Organelle assignments of proteins in human foreskin fibroblasts 72 hours after cytomegalovirus infection (rows 1–240 of 1442)

Telomerase-immortalized human foreskin fibroblasts were infected with human cytomegalovirus and harvested 72 hours later, during the late phase of infection when virions are being assembled. Organelles were separated by density gradient fractionation, and proteins were assigned to compartments by matching their fractionation profiles to those of marker proteins.

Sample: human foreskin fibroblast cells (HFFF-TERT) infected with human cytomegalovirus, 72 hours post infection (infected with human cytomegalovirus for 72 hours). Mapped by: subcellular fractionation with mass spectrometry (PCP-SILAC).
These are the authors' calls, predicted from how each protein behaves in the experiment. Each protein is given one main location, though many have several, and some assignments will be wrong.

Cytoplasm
• ACTG1 – Actin, cytoplasmic 2
• ACTR1A – Alpha-centractin
• ACTR2 – Actin-related protein 2
• ACTR3 – Actin-related protein 3
• AHCYL1 – S-adenosylhomocysteine hydrolase-like protein 1
• AHNAK – Neuroblast differentiation-associated protein AHNAK	annotated in UniProt as nucleus
• ALDOA – Fructose-bisphosphate aldolase A
• ANXA1 – Annexin A1
• ANXA2 – Annexin A2	annotated in UniProt as secreted and extracellular space
• ANXA5 – Annexin A5
• ANXA6 – Annexin A6
• ARF1 – ADP-ribosylation factor 1	annotated in UniProt as Golgi and synapse
• ARHGDIA – Rho GDP-dissociation inhibitor 1
• ARL3 – ADP-ribosylation factor-like protein 3
• ARPC1A – Actin-related protein 2/3 complex subunit 1A
• ARPC2 – Actin-related protein 2/3 complex subunit 2
• ARPC3 – Actin-related protein 2/3 complex subunit 3
• CAB39 – Calcium-binding protein 39
• CAPN1 – Calpain-1 catalytic subunit
• CAPN2 – Calpain-2 catalytic subunit
• CAPZA1 – F-actin-capping protein subunit alpha-1
• CCNYL1 – Cyclin-Y-like protein 1	annotated in UniProt as cell membrane
• CCT5 – T-complex protein 1 subunit epsilon
• CCT6A – T-complex protein 1 subunit zeta
• CCT8 – T-complex protein 1 subunit theta
• CD248 – Endosialin	annotated in UniProt as membrane
• CD44 – CD44 antigen	annotated in UniProt as cell membrane and cell projection
• CD99 – CD99 antigen	annotated in UniProt as membrane
• CDK5RAP3 – CDK5 regulatory subunit-associated protein 3
• CFL1 – Cofilin-1
• CKB – Creatine kinase B-type
• CLIC1 – Chloride intracellular channel protein 1
• CLIC4 – Chloride intracellular channel protein 4
• CLMP – CXADR-like membrane protein	annotated in UniProt as cell junction and tight junction
• CNN1 – Calponin-1
• CNN2 – Calponin-2
• CNN3 – Calponin-3
• CORO1B – Coronin-1B
• CRIP2 – Cysteine-rich protein 2
• CROCC – Rootletin
• CSRP1 – Cysteine and glycine-rich protein 1	annotated in UniProt as nucleus
• CSRP2 – Cysteine and glycine-rich protein 2	annotated in UniProt as nucleus
• CSTB – Cystatin-B
• CTTN – Src substrate cortactin
• DBN1 – Drebrin
• DSTN – Destrin
• EDIL3 – EGF-like repeat and discoidin I-like domain-containing protein 3	annotated in UniProt as secreted
• EEA1 – Early endosome antigen 1
• EFHD2 – EF-hand domain-containing protein D2	annotated in UniProt as membrane raft
• EHD1 – EH domain-containing protein 1	annotated in UniProt as recycling endosome membrane and early endosome membrane
• EHD2 – EH domain-containing protein 2
• EHD4 – EH domain-containing protein 4	annotated in UniProt as early endosome membrane and recycling endosome membrane
• ELOB – Elongin-B	annotated in UniProt as nucleus
• ENO2 – Gamma-enolase
• EPHB2 – Ephrin type-B receptor 2	annotated in UniProt as cell membrane and cell projection
• ESD – S-formylglutathione hydrolase
• EXOC2 – Exocyst complex component 2	annotated in UniProt as midbody and midbody ring
• EXOC4 – Exocyst complex component 4
• EXOC8 – Exocyst complex component 8
• EZR – Ezrin
• FERMT2 – Fermitin family homolog 2
• FSCN1 – Fascin
• GAPDH – Glyceraldehyde-3-phosphate dehydrogenase
• GDI2 – Rab GDP dissociation inhibitor beta
• GIPC1 – PDZ domain-containing protein GIPC1
• GPI – Glucose-6-phosphate isomerase
• GSTP1 – Glutathione S-transferase P
• HSP90AA1 – Heat shock protein HSP 90-alpha
• HSP90AB1 – Heat shock protein HSP 90-beta
• HSPA4 – Heat shock 70 kDa protein 4
• IDH1 – Isocitrate dehydrogenase [NADP] cytoplasmic
• ILK – Scaffold protein ILK
• IQGAP1 – Ras GTPase-activating-like protein IQGAP1
• KTN1 – Kinectin	annotated in UniProt as endoplasmic reticulum
• LAMTOR2 – Ragulator complex protein LAMTOR2	annotated in UniProt as late endosome membrane and lysosome
• LASP1 – LIM and SH3 domain protein 1
• LGALS1 – Galectin-1
• LIMA1 – LIM domain and actin-binding protein 1
• LIMS1 – LIM and senescent cell antigen-like-containing domain protein 1	annotated in UniProt as cell junction and focal adhesion
• LMO7 – LIM domain only protein 7
• LYN – Tyrosine-protein kinase Lyn
• MAPK1 – Mitogen-activated protein kinase 1
• MSN – Moesin
• MT1X – Metallothionein-1X
• MX1 – Interferon-induced GTP-binding protein Mx1
• MYO1C – Unconventional myosin-Ic
• MYO6 – Unconventional myosin-VI
• NAMPT – Nicotinamide phosphoribosyltransferase
• NAPA – Alpha-soluble NSF attachment protein	annotated in UniProt as cell membrane
• NCKAP1 – Nck-associated protein 1	annotated in UniProt as cell membrane and cell projection
• NHERF1 – Na(+)/H(+) exchange regulatory cofactor NHE-RF1
• NIBAN2 – Protein Niban 2
• NOMO1 – BOS complex subunit NOMO1	annotated in UniProt as endoplasmic reticulum
• NSF – Vesicle-fusing ATPase
• NUMB – Protein numb homolog	annotated in UniProt as cell membrane and endosome membrane
• OSBPL3 – Oxysterol-binding protein-related protein 3
• OSBPL8 – Oxysterol-binding protein-related protein 8	annotated in UniProt as endoplasmic reticulum and nucleus
• PALM – Paralemmin-1	annotated in UniProt as cell membrane and cell projection
• PALM2AKAP2 – PALM2-AKAP2 fusion protein	annotated in UniProt as apical cell membrane
• PARVA – Alpha-parvin
• PDLIM1 – PDZ and LIM domain protein 1
• PFN1 – Profilin-1
• PFN2 – Profilin-2
• PGAM1 – Phosphoglycerate mutase 1
• PGD – 6-phosphogluconate dehydrogenase, decarboxylating
• PGK1 – Phosphoglycerate kinase 1
• PIP4K2A – Phosphatidylinositol 5-phosphate 4-kinase type-2 alpha
• PKM – Pyruvate kinase PKM
• PKN2 – Serine/threonine-protein kinase N2
• PPP1CA – Serine/threonine-protein phosphatase PP1-alpha catalytic subunit
• PPP1R18 – Phostensin
• PRDX1 – Peroxiredoxin-1
• PRDX2 – Peroxiredoxin-2
• PRDX6 – Peroxiredoxin-6
• PRKAR1A – cAMP-dependent protein kinase type I-alpha regulatory subunit	annotated in UniProt as cell membrane
• PSMA1 – Proteasome subunit alpha type-1
• PSMA4 – Proteasome subunit alpha type-4
• PTPN1 – Tyrosine-protein phosphatase non-receptor type 1	annotated in UniProt as endoplasmic reticulum
• RAB13 – Ras-related protein Rab-13
• RAB23 – Ras-related protein Rab-23
• RAB34 – Ras-related protein Rab-34
• RAB3A – Ras-related protein Rab-3A
• RABGEF1 – Rab5 GDP/GTP exchange factor
• RANBP1 – Ran-specific GTPase-activating protein
• RDX – Radixin
• RHOC – Rho-related GTP-binding protein RhoC	annotated in UniProt as cell membrane and cleavage furrow
• RHOG – Rho-related GTP-binding protein RhoG	annotated in UniProt as cell membrane
• RPGRIP1 – X-linked retinitis pigmentosa GTPase regulator-interacting protein 1	annotated in UniProt as cell projection and cilium
• RPL19 – Large ribosomal subunit protein eL19
• RPL23A – Large ribosomal subunit protein uL23
• RPL24 – Large ribosomal subunit protein eL24
• RPS19 – Small ribosomal subunit protein eS19
• RPS28 – Small ribosomal subunit protein eS28
• RRAGA – Ras-related GTP-binding protein A
• RRAGC – Ras-related GTP-binding protein C
• RSU1 – Ras suppressor protein 1
• S100A10 – Protein S100-A10
• S100A11 – Protein S100-A11
• S100A6 – Protein S100-A6
• SCFD1 – Sec1 family domain-containing protein 1
• SEC22B – Vesicle-trafficking protein SEC22b	annotated in UniProt as endoplasmic reticulum and Golgi
• SERBP1 – SERPINE1 mRNA-binding protein 1
• SFN – 14-3-3 protein sigma
• SLC7A5 – Large neutral amino acids transporter small subunit 1	annotated in UniProt as apical cell membrane and cell membrane
• SNAP29 – Synaptosomal-associated protein 29
• ST13 – Hsc70-interacting protein
• STIP1 – Stress-induced-phosphoprotein 1
• TAGLN – Transgelin
• TAGLN2 – Transgelin-2
• TALDO1 – Transaldolase
• TBC1D10A – TBC1 domain family member 10A	annotated in UniProt as cell projection and microvillus
• TKT – Transketolase
• TMCO1 – Calcium load-activated calcium channel	annotated in UniProt as endoplasmic reticulum and Golgi
• TNKS1BP1 – 182 kDa tankyrase-1-binding protein
• TPM3 – Tropomyosin alpha-3 chain
• TPM4 – Tropomyosin alpha-4 chain
• TRIM21 – E3 ubiquitin-protein ligase TRIM21
• TRIM23 – E3 ubiquitin-protein ligase TRIM23
• TRIOBP – TRIO and F-actin-binding protein
• TWF1 – Twinfilin-1
• TWF2 – Twinfilin-2
• UBE2M – NEDD8-conjugating enzyme Ubc12
• UBE2N – Ubiquitin-conjugating enzyme E2 N
• UFL1 – E3 UFM1-protein ligase 1
• VAPB – Vesicle-associated membrane protein-associated protein B/C	annotated in UniProt as endoplasmic reticulum
• VASP – Vasodilator-stimulated phosphoprotein
• VAT1 – Synaptic vesicle membrane protein VAT-1 homolog
• VIM – Vimentin
• VPS29 – Vacuolar protein sorting-associated protein 29
• WDFY1 – WD repeat and FYVE domain-containing protein 1	annotated in UniProt as early endosome
• WDR1 – WD repeat-containing protein 1
• YWHAB – 14-3-3 protein beta/alpha
• YWHAE – 14-3-3 protein epsilon
• YWHAG – 14-3-3 protein gamma
• YWHAH – 14-3-3 protein eta
• YWHAQ – 14-3-3 protein theta
• YWHAZ – 14-3-3 protein zeta/delta
• ZDHHC5 – Palmitoyltransferase ZDHHC5	annotated in UniProt as cell membrane and synapse
• ZYX – Zyxin

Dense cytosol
• AARS1 – Alanine--tRNA ligase, cytoplasmic
• ABCE1 – ATP-binding cassette sub-family E member 1
• ACLY – ATP-citrate synthase
• ACTC1 – Actin, alpha cardiac muscle 1
• ADH5 – Alcohol dehydrogenase class-3
• ADK – Adenosine kinase
• AHCY – Adenosylhomocysteinase
• AHSA1 – Activator of 90 kDa heat shock protein ATPase homolog 1
• AIMP2 – Aminoacyl tRNA synthase complex-interacting multifunctional protein 2
• AK1 – Adenylate kinase isoenzyme 1
• AKR1C2 – Aldo-keto reductase family 1 member C2
• ANXA11 – Annexin A11
• ANXA7 – Annexin A7
• APRT – Adenine phosphoribosyltransferase
• ARF4 – ADP-ribosylation factor 4	annotated in UniProt as Golgi and membrane
• ARHGAP1 – Rho GTPase-activating protein 1
• ARL1 – ADP-ribosylation factor-like protein 1	annotated in UniProt as Golgi and membrane
• ATIC – Bifunctional purine biosynthesis protein ATIC
• BLVRA – Biliverdin reductase A
• BOLA2 – BolA-like protein 2
• BZW1 – eIF5-mimic protein 2
• CAPNS1 – Calpain small subunit 1
• CARHSP1 – Calcium-regulated heat-stable protein 1
• CCT2 – T-complex protein 1 subunit beta
• CCT3 – T-complex protein 1 subunit gamma
• CCT4 – T-complex protein 1 subunit delta
• CMPK1 – UMP-CMP kinase
• COPA – Coatomer subunit alpha
• COPB1 – Coatomer subunit beta
• COPB2 – Coatomer subunit beta'
• CPNE3 – Copine-3
• CSDE1 – Cold shock domain-containing protein E1
• CSNK2A1 – Casein kinase II subunit alpha	annotated in UniProt as nucleus
• CSNK2B – Casein kinase II subunit beta	annotated in UniProt as nucleus
• DARS1 – Aspartate--tRNA ligase, cytoplasmic
• DNAJC7 – DnaJ homolog subfamily C member 7
• DNM2 – Dynamin-2
• DOHH – Deoxyhypusine hydroxylase
• DPYSL2 – Dihydropyrimidinase-related protein 2
• DYNC1H1 – Cytoplasmic dynein 1 heavy chain 1
• EEF1A1 – Elongation factor 1-alpha 1
• EEF1G – Elongation factor 1-gamma
• EEF2 – Elongation factor 2
• EIF2S1 – Eukaryotic translation initiation factor 2 subunit 1
• EIF2S2 – Eukaryotic translation initiation factor 2 subunit 2
• EIF3B – Eukaryotic translation initiation factor 3 subunit B
• EIF3D – Eukaryotic translation initiation factor 3 subunit D
• EIF3E – Eukaryotic translation initiation factor 3 subunit E
• EIF3M – Eukaryotic translation initiation factor 3 subunit M
• EIF4G1 – Eukaryotic translation initiation factor 4 gamma 1
• EIF5A – Eukaryotic translation initiation factor 5A-1
• EIF5B – Eukaryotic translation initiation factor 5B
• EIF6 – Eukaryotic translation initiation factor 6
• ELOC – Elongin-C	annotated in UniProt as nucleus
• EPRS1 – Bifunctional glutamate/proline--tRNA ligase
• FARSB – Phenylalanine--tRNA ligase beta subunit
• FASN – Fatty acid synthase
• FHL2 – Four and a half LIM domains protein 2
• G6PD – Glucose-6-phosphate 1-dehydrogenase
• GALK1 – Galactokinase
• GART – Trifunctional purine biosynthetic protein adenosine-3

Peroxisomal assignments such as catalase, PEX14, ABCD1 and GNPAT, and mitochondrial ones such as the ATP synthase OSCP subunit and mitochondrial tRNA synthetases, fit their known locations. Some classes contain outliers, such as ribosomal proteins placed with the nucleus. These outliers likely reflect co-sedimentation in the gradient and not true residence.